Homo sapiens NMU, Neuromedin-U [P48645]

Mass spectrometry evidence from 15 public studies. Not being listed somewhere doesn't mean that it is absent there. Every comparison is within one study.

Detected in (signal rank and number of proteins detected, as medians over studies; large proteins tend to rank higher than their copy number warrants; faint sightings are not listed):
- LP-1 cells: #2300 of 8100 (1 study)
- K562 cells: #4700 of 7700 (5 studies, 2900 to 4800)
- KCNR cells: #5300 of 8700 (1 study)
- trophectoderm-like cells: #5800 of 8600 (1 study)

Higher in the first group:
- CB039 (24 h) vs DMSO [human HCT-116 colon cancer cells]: 1.7-fold (n=4)
- CB093 (24 h) vs DMSO [human HCT-116 colon cancer cells]: 2-fold (n=4)
- day 4 of differentiation vs day 0 iPSCs [human Ff-I01 iPSCs differentiated into hepatocyte-like cells in 2D culture]: 4.3-fold (n=2)
- day 7 of differentiation vs day 0 iPSCs [human Ff-I01 iPSCs differentiated into hepatocyte-like cells in 2D culture]: 2.9-fold (n=3)
- day 9 of differentiation vs day 0 iPSCs [human Ff-I01 iPSCs differentiated into hepatocyte-like cells in 2D culture]: 2.5-fold (n=3)
- day 11 of differentiation vs day 0 iPSCs [human Ff-I01 iPSCs differentiated into hepatocyte-like cells in 2D culture]: 2.4-fold (n=3)
- day 13 of differentiation vs day 0 iPSCs [human Ff-I01 iPSCs differentiated into hepatocyte-like cells in 2D culture]: 1.6-fold (n=3)
- ATP6V1E1 knockdown vs non-targeting control [lysosomes isolated by Lyso-IP from human K562 CRISPRi cells (total lysosomal extract)]: 9-fold (n=3)
- 2% DMSO vs N2B27 medium without DMSO [human naive pluripotent stem cells differentiated in 2D culture toward trophectoderm]: 1.6-fold

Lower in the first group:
- PeS-9 (4 µM, 48 h) vs DMSO vehicle [human 22Rv1 prostate cancer cells]: 3.1-fold (n=3)
- auxin-induced UPF1 depletion (12 h) vs DMSO [human HCT116 cells with auxin-inducible degron-tagged UPF1]: 1.6-fold (n=3)
- auxin-induced UPF1 depletion (15 h) vs DMSO [human HCT116 cells with auxin-inducible degron-tagged UPF1]: 2.2-fold (n=5)
- auxin-induced UPF1 depletion (24 h) vs DMSO [human HCT116 cells with auxin-inducible degron-tagged UPF1]: 3-fold (n=4)
- ATP5F1B knockout vs wild type [human HEK293 cells]: 1.6-fold (n=3)
- PHD2 and GSTP1 double knockout vs control [human HT29 colorectal cancer cells]: 2.8-fold (n=3)